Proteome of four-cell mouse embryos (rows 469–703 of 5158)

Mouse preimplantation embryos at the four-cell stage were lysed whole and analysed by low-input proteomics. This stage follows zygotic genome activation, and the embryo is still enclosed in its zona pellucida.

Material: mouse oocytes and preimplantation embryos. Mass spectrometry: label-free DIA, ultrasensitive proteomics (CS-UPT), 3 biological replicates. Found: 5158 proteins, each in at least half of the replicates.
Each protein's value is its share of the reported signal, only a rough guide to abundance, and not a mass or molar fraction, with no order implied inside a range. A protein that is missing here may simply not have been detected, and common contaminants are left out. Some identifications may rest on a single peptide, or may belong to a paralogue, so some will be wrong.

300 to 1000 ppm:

| Symbol | Accession | Protein name |
| --- | --- | --- |
| Cct5 | P80316 | T-complex protein 1 subunit epsilon |
| Gars1 | Q9CZD3 | Glycine--tRNA ligase |
| Jup | Q02257 | Junction plakoglobin |
| Ppp1r7 | Q3UM45 | Protein phosphatase 1 regulatory subunit 7 |
| Rbbp4 | Q60972 | Histone-binding protein RBBP4 |
| Surf4 | Q64310 | Surfeit locus protein 4 |

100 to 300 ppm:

| Gene name | Accession | Name |
| --- | --- | --- |
| Abhd12 | Q99LR1 | Lysophosphatidylserine lipase ABHD12 |
| Acsl1 | P41216 | Long-chain-fatty-acid--CoA ligase 1 |
| Actn4 | P57780 | Alpha-actinin-4 |
| Actr2 | P61161 | Actin-related protein 2 |
| Actr3 | Q99JY9 | Actin-related protein 3 |
| Ada | P03958 | Adenosine deaminase |
| Adprh | P54923 | ADP-ribosylhydrolase ARH1 |
| Adrm1 | Q9JKV1 | Proteasomal ubiquitin receptor ADRM1 |
| Afdn | Q9QZQ1 | Afadin |
| Aldh16a1 | Q571I9 | Aldehyde dehydrogenase family 16 member A1 |
| Aldh6a1 | Q9EQ20 | Methylmalonate-semialdehyde/malonate-semialdehyde dehydrogenase [acylating], mitochondrial |
| Ap1m1 | P35585 | AP-1 complex subunit mu-1 |
| Arih1 | Q9Z1K5 | E3 ubiquitin-protein ligase ARIH1 |
| Arl3 | Q9WUL7 | ADP-ribosylation factor-like protein 3 |
| Armc10 | Q9D0L7 | Armadillo repeat-containing protein 10 |
| Arpc3 | Q9JM76 | Actin-related protein 2/3 complex subunit 3 |
| Atad1 | Q9D5T0 | Outer mitochondrial transmembrane helix translocase |
| Atg5 | Q99J83 | Autophagy protein 5 |
| Atp2a2 | O55143 | Sarcoplasmic/endoplasmic reticulum calcium ATPase 2 |
| Atp5f1d | Q9D3D9 | ATP synthase F(1) complex subunit delta, mitochondrial |
| Atp5pb | Q9CQQ7 | ATP synthase peripheral stalk subunit b, mitochondrial |
| Atp6ap2 | Q9CYN9 | Renin receptor |
| Atp6v1c1 | Q9Z1G3 | V-type proton ATPase subunit C 1 |
| Atp6v1h | Q8BVE3 | V-type proton ATPase subunit H |
| Bola2 | Q8BGS2 | BolA-like protein 2 |
| Cand2 | Q6ZQ73 | Cullin-associated NEDD8-dissociated protein 2 |
| Cars1 | Q9ER72 | Cysteine--tRNA ligase, cytoplasmic |
| Cdc42 | P60766 | Cell division control protein 42 homolog |
| Cdk5 | P49615 | Cyclin-dependent kinase 5 |
| Cep76 | Q0VEJ0 | Centrosomal protein of 76 kDa |
| Cgn | P59242 | Cingulin |
| Clpb | Q60649 | Mitochondrial disaggregase |
| Copb1 | Q9JIF7 | Coatomer subunit beta |
| Copg1 | Q9QZE5 | Coatomer subunit gamma-1 |
| Copg2 | Q9QXK3 | Coatomer subunit gamma-2 |
| Cops2 | P61202 | COP9 signalosome complex subunit 2 |
| Cops8 | Q8VBV7 | COP9 signalosome complex subunit 8 |
| Cox5a | P12787 | Cytochrome c oxidase subunit 5A, mitochondrial |
| Cul4b | A2A432 | Cullin-4B |
| Cyc1 | Q9D0M3 | Cytochrome c1, heme protein, mitochondrial |
| Dad1 | P61804 | Dolichyl-diphosphooligosaccharide--protein glycosyltransferase subunit DAD1 |
| Dcaf8 | Q8N7N5 | DDB1- and CUL4-associated factor 8 |
| Dcun1d1 | Q9QZ73 | DCN1-like protein 1 |
| Ddx39b | Q9Z1N5 | Spliceosome RNA helicase Ddx39b |
| Ddx5 | Q61656 | Probable ATP-dependent RNA helicase DDX5 |
| Ddx6 | P54823 | Probable ATP-dependent RNA helicase DDX6 |
| Dnaja1 | P63037 | DnaJ homolog subfamily A member 1 |
| Dnaja3 | Q99M87 | DnaJ homolog subfamily A member 3, mitochondrial |
| Dnaja4 | Q9JMC3 | DnaJ homolog subfamily A member 4 |
| Dnajc7 | Q9QYI3 | DnaJ homolog subfamily C member 7 |
| Dppa3 | Q8QZY3 | Developmental pluripotency-associated protein 3 |
| Efl1 | Q8C0D5 | Elongation factor-like GTPase 1 |
| Eif1ax | Q8BMJ3 | Eukaryotic translation initiation factor 1A, X-chromosomal |
| Eif2b5 | Q8CHW4 | Translation initiation factor eIF2B subunit epsilon |
| Eif3j1 | Q3UGC7 | Eukaryotic translation initiation factor 3 subunit J-A |
| Eif4a2 | P10630 | Eukaryotic initiation factor 4A-II |
| Eif4a3 | Q91VC3 | Eukaryotic initiation factor 4A-III |
| Eif5a | P63242 | Eukaryotic translation initiation factor 5A-1 |
| Elmod2 | Q8BGF6 | ELMO domain-containing protein 2 |
| Elob | P62869 | Elongin-B |
| Esd | Q9R0P3 | S-formylglutathione hydrolase |
| Etf1 | Q8BWY3 | Eukaryotic peptide chain release factor subunit 1 |
| Fam162a | Q9D6U8 | Protein FAM162A |
| Fam3c | Q91VU0 | Protein FAM3C |
| Farsb | Q9WUA2 | Phenylalanine--tRNA ligase beta subunit |
| Fau | P62862 | Ubiquitin-like FUBI-ribosomal protein eS30 fusion protein |
| Gdf9 | Q07105 | Growth/differentiation factor 9 |
| Gk | Q64516 | Glycerol kinase |
| Glmn | Q8BZM1 | Glomulin |
| Glod4 | Q9CPV4 | Glyoxalase domain-containing protein 4 |
| Glrx3 | Q9CQM9 | Glutaredoxin-3 |
| Glul | P15105 | Glutamine synthetase |
| Gnpda2 | Q9CRC9 | Glucosamine-6-phosphate deaminase 2 |
| Got1 | P05201 | Aspartate aminotransferase, cytoplasmic |
| Gspt2 | Q149F3 | Eukaryotic peptide chain release factor GTP-binding subunit ERF3B |
| Gstp1 | P19157 | Glutathione S-transferase P 1 |
| Gstt2 | Q61133 | Glutathione S-transferase theta-2 |
| Gys1 | Q9Z1E4 | Glycogen [starch] synthase, muscle |
| Hadha | Q8BMS1 | Trifunctional enzyme subunit alpha, mitochondrial |
| Hars1 | Q61035 | Histidine--tRNA ligase, cytoplasmic |
| Hmgb1 | P63158 | High mobility group protein B1 |
| Hmgb2 | P30681 | High mobility group protein B2 |
| Hnrnpa1 | P49312 | Heterogeneous nuclear ribonucleoprotein A1 |
| Hnrnpc | Q9Z204 | Heterogeneous nuclear ribonucleoproteins C1/C2 |
| Hnrnpu | Q8VEK3 | Heterogeneous nuclear ribonucleoprotein U |
| Hspa4l | P48722 | Heat shock 70 kDa protein 4L |
| Iah1 | Q9DB29 | Isoamyl acetate-hydrolyzing esterase 1 homolog |
| Ipo5 | Q8BKC5 | Importin-5 |
| Ipo8 | Q7TMY7 | Importin-8 |
| Iqgap2 | Q3UQ44 | Ras GTPase-activating-like protein IQGAP2 |
| Khsrp | Q3U0V1 | Far upstream element-binding protein 2 |
| Lamp1 | P11438 | Lysosome-associated membrane glycoprotein 1 |
| Letm1 | Q9Z2I0 | Mitochondrial proton/calcium exchanger protein |
| Lin54 | Q571G4 | Protein lin-54 homolog |
| Lmo1 | Q924W9 | Rhombotin-1 |
| Lrrc59 | Q922Q8 | Leucine-rich repeat-containing protein 59 |
| Lsm1 | Q8VC85 | U6 snRNA-associated Sm-like protein LSm1 |
| Lsm7 | Q9CQQ8 | U6 snRNA-associated Sm-like protein LSm7 |
| Lyplal1 | Q3UFF7 | Lysophospholipase-like protein 1 |
| Lyrm4 | Q8K215 | LYR motif-containing protein 4 |
| Map1lc3a | Q91VR7 | Microtubule-associated protein 1 light chain 3 alpha |
| Mapk1 | P63085 | Mitogen-activated protein kinase 1 |
| Mapre1 | Q61166 | Microtubule-associated protein RP/EB family member 1 |
| Mapre2 | Q8R001 | Microtubule-associated protein RP/EB family member 2 |
| Mat2a | Q3THS6 | S-adenosylmethionine synthase isoform type-2 |
| Mat2b | Q99LB6 | Methionine adenosyltransferase 2 subunit beta |
| Micu1 | Q8VCX5 | Calcium uptake protein 1, mitochondrial |
| Mlec | Q6ZQI3 | Malectin |
| Mocs3 | A2BDX3 | Adenylyltransferase and sulfurtransferase MOCS3 |
| Mprip | P97434 | Myosin phosphatase Rho-interacting protein |
| Mthfd1l | Q3V3R1 | Monofunctional C1-tetrahydrofolate synthase, mitochondrial |
| Mtmr7 | Q9Z2C9 | Phosphatidylinositol-3-phosphate phosphatase MTMR7 |
| Myh11 | O08638 | Myosin-11 |
| Myo5b | P21271 | Unconventional myosin-Vb |
| Myog | P12979 | Myogenin |
| Naa35 | Q6PHQ8 | N-alpha-acetyltransferase 35, NatC auxiliary subunit |
| Naa50 | Q6PGB6 | N-alpha-acetyltransferase 50 |
| Naalad2 | Q9CZR2 | N-acetylated-alpha-linked acidic dipeptidase 2 |
| Ndufs1 | Q91VD9 | NADH-ubiquinone oxidoreductase 75 kDa subunit, mitochondrial |
| Npm1 | Q61937 | Nucleophosmin |
| Nup93 | Q8BJ71 | Nuclear pore complex protein Nup93 |
| Ola1 | Q9CZ30 | Obg-like ATPase 1 |
| Oog1 | E9Q5G7 | Oogenesin-1 |
| Pacsin2 | Q9WVE8 | Protein kinase C and casein kinase substrate in neurons protein 2 |
| Paics | Q9DCL9 | Bifunctional phosphoribosylaminoimidazole carboxylase/phosphoribosylaminoimidazole succinocarboxamide synthetase |
| Parp12 | Q8BZ20 | Protein mono-ADP-ribosyltransferase PARP12 |
| Pcbd1 | P61458 | Pterin-4-alpha-carbinolamine dehydratase |
| Pccb | Q99MN9 | Propionyl-CoA carboxylase beta chain, mitochondrial |
| Pdcd2l | Q8C5N5 | Programmed cell death protein 2-like |
| Pdpk1 | Q9Z2A0 | 3-phosphoinositide-dependent protein kinase 1 |
| Pdzk1 | Q9JIL4 | Na(+)/H(+) exchange regulatory cofactor NHE-RF3 |
| Pfdn1 | Q9CWM4 | Prefoldin subunit 1 |
| Pfn1 | P62962 | Profilin-1 |
| Pfn2 | Q9JJV2 | Profilin-2 |
| Pgam1 | Q9DBJ1 | Phosphoglycerate mutase 1 |
| Pgd | Q9DCD0 | 6-phosphogluconate dehydrogenase, decarboxylating |
| Pgm1 | Q9D0F9 | Phosphoglucomutase-1 |
| Pgm2l1 | Q8CAA7 | Glucose 1,6-bisphosphate synthase |
| Pgp | Q8CHP8 | Glycerol-3-phosphate phosphatase |
| Pgrmc2 | Q80UU9 | Membrane-associated progesterone receptor component 2 |
| Pik3r4 | Q8VD65 | Phosphoinositide 3-kinase regulatory subunit 4 |
| Pld1 | Q9Z280 | Phospholipase D1 |
| Plxnb2 | B2RXS4 | Plexin-B2 |
| Ppm1b | P36993 | Protein phosphatase 1B |
| Ppp1r8 | Q8R3G1 | Nuclear inhibitor of protein phosphatase 1 |
| Ppp2r1b | Q7TNP2 | Serine/threonine-protein phosphatase 2A 65 kDa regulatory subunit A beta isoform |
| Preb | Q9WUQ2 | Guanine nucleotide-exchange factor SEC12 |
| Prrc2c | Q3TLH4 | Protein PRRC2C |
| Psma3 | O70435 | Proteasome subunit alpha type-3 |
| Psma5 | Q9Z2U1 | Proteasome subunit alpha type-5 |
| Psmb4 | P99026 | Proteasome subunit beta type-4 |
| Psmd11 | Q8BG32 | 26S proteasome non-ATPase regulatory subunit 11 |
| Ptpn11 | P35235 | Tyrosine-protein phosphatase non-receptor type 11 |
| Rab18 | P35293 | Ras-related protein Rab-18 |
| Rab1a | P62821 | Ras-related protein Rab-1A |
| Rab1b | Q9D1G1 | Ras-related protein Rab-1B |
| Rab2a | P53994 | Ras-related protein Rab-2A |
| Rab3gap1 | Q80UJ7 | Rab3 GTPase-activating protein catalytic subunit |
| Rab5b | P61021 | Ras-related protein Rab-5B |
| Rack1 | P68040 | Small ribosomal subunit protein RACK1 |
| Rad23b | P54728 | UV excision repair protein RAD23 homolog B |
| Rhoa | Q9QUI0 | Transforming protein RhoA |
| Rmdn3 | Q3UJU9 | Regulator of microtubule dynamics protein 3 |
| Rnf114 | Q9ET26 | E3 ubiquitin-protein ligase RNF114 |
| Rpap1 | Q80TE0 | RNA polymerase II-associated protein 1 |
| Rpl12 | P35979 | Large ribosomal subunit protein uL11 |
| Rpl14 | Q9CR57 | Large ribosomal subunit protein eL14 |
| Rpl15 | Q9CZM2 | Large ribosomal subunit protein eL15 |
| Rpl19 | P84099 | Large ribosomal subunit protein eL19 |
| Rpl22 | P67984 | Large ribosomal subunit protein eL22 |
| Rpl23a | P62751 | Large ribosomal subunit protein uL23 |
| Rpl27 | P61358 | Large ribosomal subunit protein eL27 |
| Rpl27a | P14115 | Large ribosomal subunit protein uL15 |
| Rpl35a | O55142 | Large ribosomal subunit protein eL33 |
| Rpl4 | Q9D8E6 | Large ribosomal subunit protein uL4 |
| Rps11 | P62281 | Small ribosomal subunit protein uS17 |
| Rps16 | P14131 | Small ribosomal subunit protein uS9 |
| Rps18 | P62270 | Small ribosomal subunit protein uS13 |
| Rps19 | Q9CZX8 | Small ribosomal subunit protein eS19 |
| Rps23 | P62267 | Small ribosomal subunit protein uS12 |
| Rps5 | P97461 | Small ribosomal subunit protein uS7 |
| Rps6 | P62754 | Small ribosomal subunit protein eS6 |
| Rraga | Q80X95 | Ras-related GTP-binding protein A |
| Rrm2b | Q6PEE3 | Ribonucleoside-diphosphate reductase subunit M2 B |
| Ruvbl1 | P60122 | RuvB-like 1 |
| Sacm1l | Q9EP69 | Phosphatidylinositol-3-phosphatase SAC1 |
| Samm50 | Q8BGH2 | Sorting and assembly machinery component 50 homolog |
| Sars1 | P26638 | Serine--tRNA ligase, cytoplasmic |
| Scfd1 | Q8BRF7 | Sec1 family domain-containing protein 1 |
| Sdha | Q8K2B3 | Succinate dehydrogenase [ubiquinone] flavoprotein subunit, mitochondrial |
| Serbp1 | Q9CY58 | SERPINE1 mRNA-binding protein 1 |
| Slc12a9 | Q99MR3 | Solute carrier family 12 member 9 |
| Slc45a3 | Q8K0H7 | Solute carrier family 45 member 3 |
| Snd1 | Q78PY7 | Staphylococcal nuclease domain-containing protein 1 |
| Snx3 | O70492 | Sorting nexin-3 |
| Srrm2 | Q8BTI8 | Serine/arginine repetitive matrix protein 2 |
| Srsf3 | P84104 | Serine/arginine-rich splicing factor 3 |
| Srsf7 | Q8BL97 | Serine/arginine-rich splicing factor 7 |
| Stub1 | Q9WUD1 | E3 ubiquitin-protein ligase CHIP |
| Sucla2 | Q9Z2I9 | Succinate--CoA ligase [ADP-forming] subunit beta, mitochondrial |
| Sumo2 | P61957 | Small ubiquitin-related modifier 2 |
| Synj1 | Q8CHC4 | Synaptojanin-1 |
| Timm44 | O35857 | Mitochondrial import inner membrane translocase subunit TIM44 |
| Tm9sf2 | P58021 | Transmembrane 9 superfamily member 2 |
| Tmem201 | A2A8U2 | Transmembrane protein 201 |
| Tnpo1 | Q8BFY9 | Transportin-1 |
| Tpmt | O55060 | Thiopurine S-methyltransferase |
| Trappc3 | O55013 | Trafficking protein particle complex subunit 3 |
| Trim28 | Q62318 | Transcription intermediary factor 1-beta |
| Trim32 | Q8CH72 | E3 ubiquitin-protein ligase TRIM32 |
| Tubb1 | A2AQ07 | Tubulin beta-1 chain |
| Tufm | Q8BFR5 | Elongation factor Tu, mitochondrial |
| Txndc17 | Q9CQM5 | Thioredoxin domain-containing protein 17 |
| Uba2 | Q9Z1F9 | SUMO-activating enzyme subunit 2 |
| Ube2k | P61087 | Ubiquitin-conjugating enzyme E2 K |
| Ube2n | P61089 | Ubiquitin-conjugating enzyme E2 N |
| Ubxn1 | Q922Y1 | UBX domain-containing protein 1 |
| Uqcrb | Q9D855 | Cytochrome b-c1 complex subunit 7 |
| Uqcrq | Q9CQ69 | Cytochrome b-c1 complex subunit 8 |
| Uso1 | Q9Z1Z0 | General vesicular transport factor p115 |
| Usp14 | Q9JMA1 | Ubiquitin carboxyl-terminal hydrolase 14 |
| Usp15 | Q8R5H1 | Ubiquitin carboxyl-terminal hydrolase 15 |
| Usp7 | Q6A4J8 | Ubiquitin carboxyl-terminal hydrolase 7 |
| Vapb | Q9QY76 | Vesicle-associated membrane protein-associated protein B |
| Vbp1 | P61759 | Prefoldin subunit 3 |
| Vma21 | Q78T54 | Vacuolar ATPase assembly integral membrane protein Vma21 |
| Vps26a | P40336 | Vacuolar protein sorting-associated protein 26A |
| Wdr82 | Q8BFQ4 | WD repeat-containing protein 82 |
| Yap1 | P46938 | Transcriptional coactivator YAP1 |